Homo sapiens CARMIL1 – F-actin-uncapping protein LRRC16A (entries 1 to 224 of 673)

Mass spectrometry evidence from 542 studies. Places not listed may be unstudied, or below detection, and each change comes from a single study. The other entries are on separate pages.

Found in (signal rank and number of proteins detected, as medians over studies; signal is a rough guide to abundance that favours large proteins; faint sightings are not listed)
* renal proximal tubular epithelial cells: no. 340 of 7500 (1 study)
* renal proximal tubular epithelial cells (Homo sapiens with BK polyomavirus): no. 340 of 7500 (1 study)
* JJN-3 cells: no. 600 of 8400 (1 study)
* KM12SM cells: no. 660 of 6700 (1 study)
* cultured breast cell line: no. 750 of 6900 (1 study)
* ovarian clear cell carcinoma cells: no. 760 of 6100 (1 study)
* KM12L4a cells: no. 730 of 5600 (1 study)
* KM12C cells: no. 830 of 6800 (1 study)
* MDA-MB-468 cells: no. 870 of 6200 (4 studies, 720 to 900)
* SW1710 cells: no. 580 of 2500 (1 study)
* kidney tubular epithelial cells: no. 1100 of 9200 (1 study)
* imBMEP-A cells: no. 690 of 3500 (1 study)
* urothelial cells (Homo sapiens with BK polyomavirus): no. 1000 of 7500 (1 study)
* synovial membrane: no. 1000 of 7000 (1 study)
* urothelial cells: no. 1100 of 7500 (1 study)
* LS180 cells: no. 1300 of 11000 (1 study)
* NCI-H929 cells: no. 1100 of 8500 (1 study)
* fibroblasts (Homo sapiens with Murine respirovirus): no. 1100 of 7300 (1 study)
* iPSC-derived retinal pigment epithelium: no. 1200 of 7600 (1 study)
* cervical squamous cell carcinoma cells: no. 1100 of 6300 (1 study)
* K029A cells: no. 1200 of 6600 (1 study)
* organotypic epidermis: no. 1200 of 6700 (1 study)
* A549 cells (Homo sapiens with Simian adenovirus Y25 with Severe acute respiratory syndrome coronavirus 2): no. 1200 of 6400 (1 study)
* RERF-LC-KJ cells: no. 860 of 3300 (1 study)
* A549-hACE2 cells: no. 1200 of 6700 (1 study)
* SK-MEL-28 cells: no. 1600 of 11000 (1 study)
* testis: no. 1100 of 5700 (1 study)
* A549-hACE2 cells (Homo sapiens with Severe acute respiratory syndrome coronavirus 2): no. 1300 of 6700 (1 study)
* colorectal cancer organoids: no. 1200 of 6200 (3 studies, 860 to 2800)
* MCF7 and T47D cells: no. 1400 of 7400 (1 study)
* intestinal epithelial cell monolayers: no. 1200 of 5500 (1 study)
* SK-BR-3 cells: no. 1200 of 5600 (3 studies, 620 to 2100)
* A-498 cells: no. 1500 of 7400 (1 study)
* blood platelets: no. 1000 of 3700 (2 studies, 680 to 1400)
* enteroids: no. 1400 of 6300 (1 study)
* Calu-3 cells (Homo sapiens with Severe acute respiratory syndrome coronavirus 2): no. 1500 of 7400 (4 studies, 210 to 2100)
* mesangial cells: no. 1500 of 6800 (1 study)
* SW1463 cells: no. 1600 of 8600 (1 study)
* Mast97 cells: no. 1700 of 8700 (1 study)
* SNU-C5 cells (Homo sapiens with Escherichia coli): no. 1800 of 9100 (1 study)
* proximal tubular epithelial cells: no. 1500 of 6400 (1 study)
* SD-1 cells: no. 1400 of 5700 (1 study)
* mammary xenograft tumor (Homo sapiens with Mus musculus): no. 1700 of 8100 (1 study)
* AsPC-1 cells: no. 1400 of 5300 (2 studies, 1300 to 1500)
* colon goblet cells: no. 1600 of 6800 (1 study)
* NCI-H1568 cells: no. 1600 of 7200 (1 study)
* KM12 cells: no. 1400 of 5500 (2 studies, 1200 to 1600)
* intestinal organoid monolayers (Homo sapiens with microbial community): no. 1500 of 6300 (1 study)
* HFFF-TERT fibroblasts (Homo sapiens with Human betaherpesvirus 5): no. 1700 of 7000 (2 studies, 1100 to 2300)
* ileum: no. 1200 of 3500 (1 study)
* H1944 cells: no. 1100 of 2700 (1 study)
* mammary epithelial and breast cancer cell lines: no. 1300 of 4300 (1 study)
* 1321N1 cells: no. 2100 of 11000 (1 study)
* alveolar type 2 epithelial cells: no. 1100 of 2600 (1 study)
* BT-20 cells: no. 1900 of 8100 (1 study)
* HK-2 cells (Homo sapiens with Severe acute respiratory syndrome coronavirus 2): no. 1400 of 4300 (1 study)
* tear fluid: no. 1200 of 3100 (3 studies, 820 to 1200)
* SNU-C5 cells: no. 1900 of 8000 (1 study)
* Calu-3 cells: no. 1800 of 7400 (2 studies, 1300 to 2300)
* ileal surface epithelium: no. 690 of 1100 (1 study)
* kidney tubulointerstitium: no. 1800 of 6800 (1 study)
* fibroblasts (Homo sapiens with human cytomegalovirus): no. 1700 of 6600 (1 study)
* iPSC-derived astrocytes (Homo sapiens with JC polyomavirus): no. 1900 of 7600 (1 study)
* urothelial tumoroids: no. 1400 of 3800 (1 study)
* low-grade serous ovarian cancer cells: no. 1300 of 3400 (1 study)
* prefrontal cortex: no. 2100 of 8500 (1 study)
* tumor: no. 1800 of 6200 (1 study)
* COR-L24 cells: no. 2100 of 8500 (1 study)
* KURAMOCHI cells: no. 1600 of 5100 (1 study)
* LM2 cells: no. 1900 of 7100 (1 study)
* colon organoids: no. 2000 of 7500 (1 study)
* bone marrow plasma cells: no. 1600 of 4900 (2 studies, 980 to 2300)
* colorectal adenoma: no. 1700 of 5200 (2 studies, 1200 to 2100)
* GAMG cells: no. 1900 of 6600 (1 study)
* AGS cells: no. 1700 of 5300 (3 studies, 1200 to 3800)
* NCI-H2030 cells: no. 1800 of 6200 (1 study)
* Panc 10.05 cells: no. 1700 of 5500 (1 study)
* patient-derived tumoroids: no. 1900 of 6600 (1 study)
* 2-cell embryo: no. 1800 of 6100 (1 study)
* DU145 cells: no. 1900 of 6200 (2 studies, 790 to 2900)
* HFFF-TERT fibroblasts: no. 2000 of 6900 (2 studies, 1200 to 2700)
* GP2d cells: no. 1900 of 6200 (1 study)
* nasal mucosa: no. 1500 of 4000 (1 study)
* head and neck squamous cell carcinoma tumor: no. 2300 of 9200 (1 study)
* MDA-MB-231-LM2 cells: no. 1800 of 5600 (1 study)
* transplanted colon organoids: no. 1700 of 4700 (1 study)
* HFFF2 cells (Homo sapiens with Human betaherpesvirus 5): no. 2000 of 6800 (1 study)
* sperm: no. 2000 of 6800 (2 studies, 2000 to 2100)
* embryonic stem cells: no. 2200 of 8100 (4 studies, 1000 to 3500)
* LM3 cells: no. 1800 of 5300 (1 study)
* skeletal muscle fibers: no. 1200 of 2400 (1 study)
* BT-549 cells: no. 2100 of 7000 (3 studies, 1700 to 2100)
* HFFF-TERT fibroblasts (Homo sapiens with human cytomegalovirus): no. 1900 of 5800 (1 study)
* HUVEC-CS cells: no. 2000 of 5900 (1 study)
* melanoma: no. 2200 of 7400 (2 studies, 1400 to 3000)
* hepatic progenitor cells: no. 1500 of 3400 (1 study)
* iPSC-derived macrophages: no. 2500 of 9100 (1 study)
* fibroblasts: no. 2200 of 7000 (2 studies, 1100 to 3200)
* HFFF-TERT fibroblasts (Homo sapiens with Vaccinia virus): no. 2100 of 6900 (2 studies, 1400 to 2900)
* IGROV1 cells: no. 1900 of 5200 (1 study)
* A549 cells (Homo sapiens with Severe acute respiratory syndrome coronavirus 2): no. 2000 of 6000 (2 studies, 1200 to 2800)
* TT cells: no. 2400 of 8100 (1 study)
* prostate cancer organoids: no. 2200 of 7100 (1 study)
* lentoid bodies: no. 2500 of 8700 (1 study)
* OVCAR-8 cells: no. 2200 of 6600 (1 study)
* Caco-2 cells (Homo sapiens with Severe acute respiratory syndrome coronavirus 2): no. 1900 of 5100 (4 studies, 1100 to 2400)
* MCF10A cells: no. 2300 of 7200 (5 studies, 1200 to 3400)
* skin: no. 1800 of 4300 (4 studies, 680 to 3200)
* colon mucosa: no. 1600 of 3700 (4 studies, 1500 to 2000)
* breast tumor: no. 2100 of 5800 (2 studies, 1900 to 2300)
* platelets: no. 1600 of 3500 (4 studies, 1600 to 2300)
* JHOC-5 cells: no. 2300 of 6900 (2 studies, 1800 to 2800)
* SKOV3-IP1 cells: no. 2200 of 6300 (1 study)
* RPMI-8226 cells: no. 2100 of 6200 (2 studies, 1000 to 3300)
* OCI-Ly1 cells: no. 2400 of 7900 (1 study)
* pancreatic duct-like organoids: no. 1800 of 4200 (1 study)
* kidney tubules: no. 1900 of 5000 (1 study)
* HaCaT cells (Homo sapiens with Human alphaherpesvirus 1): no. 2100 of 5800 (1 study)
* SCaBER cells: no. 2100 of 5400 (1 study)
* mesenchymal stem cells: no. 2400 of 7500 (1 study)
* D283 Med cells: no. 2800 of 9600 (1 study)
* H9 embryonic stem cells: no. 1900 of 4600 (1 study)
* placenta barrier model: no. 2400 of 7000 (1 study)
* bronchial epithelial cells (Homo sapiens with Severe acute respiratory syndrome-related coronavirus): no. 2100 of 5400 (1 study)
* HaCaT cells: no. 2200 of 5800 (3 studies, 2100 to 3800)
* BT-474 cells: no. 2200 of 5800 (4 studies, 1400 to 3500)
* UMRC-2 cells: no. 1400 of 2400 (1 study)
* SCC13 cells: no. 1900 of 4400 (1 study)
* hepatic stellate cells: no. 2300 of 6400 (1 study)
* articular chondrocytes: no. 2400 of 7200 (1 study)
* PC-3 and PC-3M cells: no. 1500 of 2600 (1 study)
* SW480 cells: no. 2500 of 7400 (4 studies, 1700 to 4100)
* ovarian tumor: no. 2500 of 7300 (3 studies, 2400 to 2800)
* KYSE-270 cells: no. 2600 of 8300 (1 study)
* cerebellum: no. 1700 of 3300 (3 studies, 1500 to 2500)
* hESC-derived organoids: no. 2500 of 7200 (1 study)
* trophoblast stem cells: no. 2100 of 5200 (2 studies, 1400 to 2900)
* medulloblastoma: no. 2600 of 7700 (2 studies, 1600 to 3600)
* bronchial epithelial cells: no. 2000 of 4600 (2 studies, 1700 to 2300)
* induced pluripotent stem cells: no. 2600 of 7700 (14 studies, middle half 1800 to 3200)
* MM.1S cells: no. 2300 of 6100 (6 studies, 720 to 3200)
* white matter: no. 2500 of 6900 (1 study)
* esophagus: no. 2300 of 5900 (2 studies, 1800 to 2800)
* HCCLM3 cells: no. 2300 of 5800 (1 study)
* Hs 578T cells: no. 2300 of 5600 (2 studies, 1500 to 3100)
* SCC61 cells: no. 1700 of 3300 (1 study)
* HT-29 cells: no. 2800 of 8300 (4 studies, 590 to 3300)
* peripheral blood mononuclear cells: no. 2400 of 6300 (3 studies, 1100 to 4100)
* colorectal tumor: no. 2200 of 5100 (4 studies, 2000 to 2300)
* A549-ACE2 cells: no. 2400 of 6000 (2 studies, 1700 to 3100)
* SW1990 cells: no. 2600 of 7000 (1 study)
* jejunal mucosa: no. 2500 of 6400 (1 study)
* brown adipocytes: no. 1700 of 3100 (1 study)
* glioma stem cells: no. 2900 of 8500 (2 studies, 1200 to 4600)
* 1BR3-hTERT cells: no. 2700 of 7400 (1 study)
* jejunal enterocytes: no. 2400 of 6200 (1 study)
* osteoblasts: no. 2600 of 7100 (1 study)
* RCC4 cells: no. 2500 of 6300 (1 study)
* lung: no. 2600 of 6700 (4 studies, 1900 to 3100)
* bronchial epithelial cells (Homo sapiens with Severe acute respiratory syndrome coronavirus 2): no. 2300 of 5400 (1 study)
* A549-ACE2 cells (Homo sapiens with Severe acute respiratory syndrome coronavirus 2): no. 2400 of 6000 (2 studies, 1600 to 3200)
* Hep3B2.1-7 cells: no. 2600 of 6600 (1 study)
* frontal cortex: no. 2400 of 5500 (2 studies, 1900 to 2800)
* pancreatic neuroendocrine neoplasm: no. 2700 of 7000 (1 study)
* Caco-2 cells: no. 2300 of 5200 (5 studies, 100 to 2400)
* breast: no. 2500 of 5900 (1 study)
* ovarian carcinoma: no. 2100 of 4400 (1 study)
* Ramos cells: no. 2600 of 6700 (2 studies, 2300 to 3000)
* lung tumor: no. 2600 of 6600 (3 studies, 2500 to 2800)
* gastric cancer cell lines: no. 2800 of 7500 (1 study)
* HPAC cells: no. 2500 of 6100 (1 study)
* cartilage chondrocytes: no. 1800 of 3100 (1 study)
* iPS cells: no. 2800 of 7100 (2 studies, 2300 to 3200)
* embryoid bodies: no. 2800 of 7200 (1 study)
* iPSC-derived cardiomyocytes: no. 3000 of 8600 (2 studies, 2400 to 3700)
* MDA-MB-231 cells: no. 2600 of 6500 (12 studies, middle half 2000 to 3400)
* HCT116 cells: no. 2600 of 6500 (20 studies, middle half 2000 to 3400)
* HFFF2 cells: no. 2700 of 6700 (1 study)
* T47D cells: no. 2500 of 5600 (3 studies, 1700 to 2500)
* MAST109 cells: no. 3100 of 8700 (1 study)
* aortic smooth muscle cells: no. 2400 of 5300 (1 study)
* brain: no. 2300 of 4900 (2 studies, 1600 to 3000)
* patient-derived glioblastoma cells: no. 2100 of 4100 (1 study)
* ARPE-19 cells: no. 2700 of 6600 (2 studies, 2100 to 3300)
* valve interstitial cells: no. 2900 of 7600 (1 study)
* prostate cancer cells: no. 3100 of 8400 (2 studies, 2300 to 3800)
* A549 cells: no. 2800 of 6900 (19 studies, middle half 2300 to 3400)
* foreskin fibroblasts: no. 2900 of 7200 (1 study)
* NCI-H838 cells: no. 1900 of 3100 (1 study)
* soleus muscle: no. 2600 of 5800 (1 study)
* liver spheroids: no. 2700 of 5900 (1 study)
* ABC-1 cells: no. 2000 of 3300 (1 study)
* MCF-7 cells: no. 2800 of 6500 (14 studies, middle half 2200 to 3500)
* diffuse intrinsic pontine glioma cells: no. 2000 of 3300 (1 study)
* 22Rv1 cells: no. 2600 of 5500 (6 studies, 1900 to 3800)
* H441 cells: no. 3100 of 7700 (2 studies, 2700 to 3500)
* skin organoid epidermis: no. 3000 of 7100 (1 study)
* perirhinal cortex: no. 2500 of 4900 (1 study)
* OE33 cells: no. 2600 of 5500 (1 study)
* OECM-1 cells: no. 2900 of 6700 (1 study)
* coronary artery smooth muscle cells: no. 2200 of 3800 (1 study)
* colon: no. 2400 of 4400 (3 studies, 1800 to 3000)
* N/TERT keratinocytes: no. 2500 of 4700 (1 study)
* metastatic pancreatic ductal adenocarcinoma tumor: no. 3000 of 7000 (1 study)
* RPTEC/TERT1 cells: no. 2300 of 4000 (1 study)
* pancreatic stroma: no. 2600 of 5300 (1 study)
* retinal pigment epithelium: no. 3100 of 7100 (1 study)
* CA1 region of hippocampus: no. 2700 of 5300 (1 study)
* iPSC-derived cardiac cells: no. 3000 of 6800 (1 study)
* chronic lymphocytic leukemia cells: no. 2100 of 3400 (2 studies, 2100 to 2200)
* entorhinal cortex: no. 2500 of 4800 (1 study)
* kidney: no. 2500 of 4500 (3 studies, 2000 to 2800)
* iPSC-derived neurons: no. 3100 of 6900 (3 studies, 2900 to 4600)
* jejunal enteroids: no. 3000 of 6700 (1 study)
* kidney cortex: no. 2900 of 6200 (1 study)
* U2OS cells: no. 3200 of 7700 (6 studies, 910 to 4500)
* PC-3 cells: no. 3000 of 6600 (6 studies, 1900 to 5000)
* cultured cancer cells: no. 3400 of 8300 (1 study)
* CaOV3 cells: no. 2700 of 5000 (1 study)
* keratinocytes: no. 2500 of 4600 (2 studies, 2200 to 2900)
* heart left ventricle: no. 2800 of 5300 (2 studies, 180 to 5300)
* LPS141 cells: no. 3100 of 6600 (1 study)
* Purkinje cells: no. 2200 of 3400 (1 study)
* exocrine pancreas parenchyma: no. 2900 of 5900 (1 study)